## Homo sapiens PPM1H Protein phosphatase 1H (entries 1 to 153 of 307)

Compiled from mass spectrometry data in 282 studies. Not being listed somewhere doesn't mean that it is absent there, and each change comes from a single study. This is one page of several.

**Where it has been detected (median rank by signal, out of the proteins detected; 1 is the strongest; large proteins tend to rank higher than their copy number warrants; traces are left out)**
  Purkinje cells — #140 of 3400 (1 study)
  NT2-D1 cells — #290 of 4800 (1 study)
  cerebellum — #630 of 3700 (5 studies, 430 to 880)
  SK-MEL-239 cells — #730 of 4700 (1 study)
  AML blasts — #990 of 5000 (1 study)
  premotor cortex — #890 of 3700 (1 study)
  adipose tissue mast cells — #810 of 3000 (1 study)
  cerebral cortex — #1100 of 5500 (5 studies, 1000 to 1600)
  hepatic progenitor cells — #900 of 3400 (1 study)
  skin mast cells — #860 of 2900 (1 study)
  iPSC-derived dopaminergic neurons — #1500 of 8800 (1 study)
  RCC4 cells — #1400 of 6300 (1 study)
  PEER cells — #1100 of 3400 (1 study)
  P12-ICHIKAWA cells — #1100 of 3300 (1 study)
  CCRF-CEM cells — #1200 of 3600 (1 study)
  brain — #1300 of 4700 (5 studies, 1100 to 3600)
  hippocampus — #1300 of 4100 (4 studies, 1100 to 1700)
  LOUCY cells — #1300 of 3600 (1 study)
  hippocampal graft (Homo sapiens with Mus musculus) — #1800 of 7600 (1 study)
  occipital cortex — #1300 of 3800 (1 study)
  prefrontal cortex — #870 of 1600 (3 studies, 700 to 1400)
  KM12C cells — #1800 of 6800 (1 study)
  KARPAS-45 cells — #1300 of 3400 (1 study)
  entorhinal cortex — #1500 of 4800 (1 study)
  perirhinal cortex — #1600 of 4900 (1 study)
  ALL-SIL cells — #1300 of 3300 (1 study)
  ECRF24 cells — #1300 of 3300 (1 study)
  temporal cortex — #1700 of 4800 (2 studies, 1300 to 2000)
  Huh7 cells (Homo sapiens with MERS coronavirus) — #2000 of 6900 (1 study)
  motor cortex — #1400 of 3000 (1 study)
  dorsolateral prefrontal cortex — #1300 of 2800 (1 study)
  MDA-MB-415 cells — #1600 of 4000 (1 study)
  LS1034 cells — #2300 of 7900 (1 study)
  temporal lobe — #1600 of 3800 (1 study)
  frontal cortex — #1600 of 3900 (4 studies, 770 to 2100)
  iPSC-derived retinal pigment epithelium — #2300 of 7600 (1 study)
  SW620 cells — #2200 of 6800 (3 studies, 1900 to 4800)
  NCI-H1568 cells — #2300 of 7200 (1 study)
  KM12SM cells — #2200 of 6700 (1 study)
  LS174T cells — #1600 of 3500 (1 study)
  SW1463 cells — #2600 of 8600 (1 study)
  midbrain organoids — #1400 of 2500 (1 study)
  Caki-1 cells — #1700 of 3400 (1 study)
  retinal pigment epithelium — #2400 of 7100 (1 study)
  amygdala — #1200 of 1700 (1 study)
  olfactory bulb — #1600 of 3000 (2 studies, 1200 to 2000)
  parietal cortex — #1800 of 3700 (1 study)
  middle temporal gyrus — #1700 of 3200 (1 study)
  sensorimotor cortex — #1700 of 3200 (1 study)
  92-1 cells — #1600 of 2900 (1 study)
  iPSC-derived cortical neurons — #2000 of 4600 (1 study)
  substantia nigra — #2100 of 5000 (2 studies, 2000 to 2200)
  CA1 region of hippocampus — #2300 of 5300 (1 study)
  GAMG cells — #2500 of 6600 (1 study)
  CD34+ bone marrow cells — #2000 of 4100 (1 study)
  brainstem — #2000 of 4000 (1 study)
  Caco-2 cells — #2400 of 5700 (4 studies, 2000 to 3000)
  Huh7 xenograft tumor (Homo sapiens with Mus musculus) — #2100 of 4400 (1 study)
  Caco-2 cells (Homo sapiens with Severe acute respiratory syndrome coronavirus 2) — #2300 of 4900 (3 studies, 1500 to 3000)
  ACHN cells — #1900 of 3400 (1 study)
  sperm — #2700 of 6800 (2 studies, 2400 to 3100)
  white matter — #2000 of 3600 (3 studies, 1400 to 2100)
  2102Ep cells — #1900 of 3200 (1 study)
  VCaP cells — #2800 of 6300 (2 studies, 2500 to 3000)
  dentate gyrus — #2400 of 4900 (1 study)
  NCI-H660 cells — #3400 of 9500 (1 study)
  high-grade glioma — #2400 of 4600 (1 study)
  prostate — #2400 of 4700 (2 studies, 1800 to 3100)
  HepG2 cells — #3100 of 7400 (14 studies, middle half 2600 to 4300)
  tear fluid — #2000 of 3200 (2 studies, 2000 to 2100)
  embryoid bodies — #3500 of 9500 (1 study)
  SW48 cells — #2100 of 3400 (1 study)
  induced neurons — #3400 of 8700 (2 studies, 3200 to 3600)
  skin-derived mast cells — #2300 of 4100 (1 study)
  pheochromocytoma cells — #2200 of 3600 (1 study)
  hESC-derived organoids — #3200 of 7200 (1 study)
  T47D cells — #2700 of 5300 (2 studies, 2500 to 3000)
  medulla oblongata — #2000 of 2900 (1 study)
  iPSC-derived cardiomyocytes — #3500 of 8600 (2 studies, 1700 to 5300)
  low-density neutrophils — #2100 of 3100 (1 study)
  mammary epithelial and breast cancer cell lines — #2500 of 4300 (1 study)
  MCF7-TR cells — #2100 of 3100 (1 study)
  skull — #2700 of 5100 (1 study)
  cerebral organoids — #3100 of 6500 (2 studies, 2800 to 3300)
  JJN-3 cells — #3500 of 8400 (1 study)
  peripheral blood leukemia cells — #2900 of 5500 (1 study)
  HCT116 cells — #3300 of 7300 (4 studies, 2300 to 7400)
  germinal vesicle oocytes — #3000 of 6000 (1 study)
  iPSC-derived neurons — #3200 of 6900 (3 studies, 1300 to 4200)
  tumor — #3100 of 6200 (1 study)
  blood neutrophils — #2800 of 5000 (1 study)
  MNT-1 cells — #3000 of 5800 (2 studies, 2300 to 3700)
  olfactory mucosa — #2300 of 3300 (1 study)
  pancreatic duct-like organoids — #2600 of 4200 (1 study)
  ME-1 cells — #3000 of 5800 (1 study)
  kidney tubulointerstitium — #3300 of 6800 (1 study)
  RC-K8 cells — #3600 of 7800 (1 study)
  prostate cancer organoids — #3400 of 7100 (1 study)
  Hs 578T cells — #3000 of 5500 (1 study)
  Calu-3 cells — #3500 of 7400 (2 studies, 3300 to 3800)
  ovarian tumor — #3600 of 7700 (2 studies, 2400 to 4800)
  K562 cells — #3500 of 7200 (10 studies, middle half 3300 to 3900)
  Huh7 cells (Homo sapiens with SARS coronavirus) — #3300 of 6500 (1 study)
  MCF-7 cells — #3400 of 6700 (16 studies, middle half 2600 to 3800)
  Calu-3 cells (Homo sapiens with Severe acute respiratory syndrome coronavirus 2) — #3600 of 7400 (3 studies, 3200 to 4700)
  pancreatic islets — #3100 of 5200 (2 studies, 2500 to 3700)
  MCF7 and T47D cells — #3700 of 7400 (1 study)
  medulloblastoma — #3700 of 7700 (2 studies, 2400 to 5000)
  SW480 cells — #3900 of 7900 (5 studies, 2000 to 6100)
  interventricular septum — #3200 of 5400 (1 study)
  colorectal adenoma — #3200 of 5200 (2 studies)
  HCC1937 cells — #2800 of 4100 (1 study)
  pluripotent stem cells — #3300 of 5600 (1 study)
  K029A cells — #3600 of 6600 (1 study)
  Huh7 cells (Homo sapiens with Severe acute respiratory syndrome coronavirus 2) — #3900 of 7600 (1 study)
  PC-3 cells — #3800 of 7200 (6 studies, 1600 to 4300)
  prostate cancer cells — #4500 of 9600 (1 study)
  left ventricle — #3800 of 6700 (2 studies, 3200 to 4300)
  Jurkat cells — #3800 of 6800 (9 studies, middle half 3000 to 4200)
  THP-1 macrophages — #3900 of 7100 (1 study)
  TT cells — #4100 of 8100 (1 study)
  patient-derived tumoroids — #3800 of 6600 (1 study)
  THP-1 macrophages (Homo sapiens with Vaccinia virus) — #3900 of 7200 (1 study)
  left atrium — #3400 of 5300 (1 study)
  HEK293 Flp-In cells — #4400 of 8400 (1 study)
  stem cell-derived islets — #3300 of 4700 (1 study)
  293T cells (Homo sapiens with Severe acute respiratory syndrome coronavirus 2) — #4200 of 7600 (1 study)
  293T cells — #4200 of 7600 (1 study)
  neutrophils — #3400 of 5000 (1 study)
  DLD-1 cells — #4200 of 7800 (2 studies, 4000 to 4500)
  cortical organoids — #3700 of 6100 (1 study)
  valve interstitial cells — #4200 of 7600 (1 study)
  exocrine pancreas — #4000 of 6700 (1 study)
  A549 cells — #4100 of 7200 (7 studies, 2100 to 4900)
  induced pluripotent stem cells — #4300 of 7900 (9 studies, middle half 3900 to 4400)
  NALM-6 cells — #4400 of 8100 (1 study)
  HEK293 cells — #4100 of 7100 (10 studies, middle half 3600 to 4500)
  embryonic stem cells — #4400 of 8100 (4 studies, 3400 to 4900)
  2-cell embryo — #3900 of 6100 (1 study)
  SaOS-2 cells — #4100 of 7000 (1 study)
  A549-ACE2 cells (Homo sapiens with Severe acute respiratory syndrome coronavirus 2) — #4000 of 6300 (1 study)
  Huh7 cells — #4400 of 7900 (6 studies, 2400 to 5000)
  BT-474 cells — #4500 of 8000 (2 studies, 2300 to 6700)
  microglia — #4300 of 7200 (1 study)
  colorectal cancer organoids — #4100 of 6400 (1 study)
  A549-hACE2 cells (Homo sapiens with Severe acute respiratory syndrome coronavirus 2) — #4200 of 6700 (1 study)
  D283 Med cells — #5000 of 9600 (1 study)
  A549-ACE2 cells — #4100 of 6300 (1 study)
  CD34+ hematopoietic stem/progenitor cells — #4300 of 7000 (1 study)
  BT-20 cells — #4700 of 8100 (1 study)
  A549-hACE2 cells — #4300 of 6700 (1 study)
  LS180 cells — #5400 of 11000 (1 study)
  choroid plexus organoids — #4200 of 6300 (1 study)